Isoform of F7DEB6, RAB33B, member RAS onco family (RAB33B) in Equus caballus

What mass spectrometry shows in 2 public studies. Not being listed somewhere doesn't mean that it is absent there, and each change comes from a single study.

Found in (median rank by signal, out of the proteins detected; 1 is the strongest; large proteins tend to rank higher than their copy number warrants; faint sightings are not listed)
• right atrium	rank 560 of 3000 (1 study)
• left atrium	rank 610 of 2800 (2 studies, 580 to 630)
• left ventricle	rank 720 of 2700 (1 study)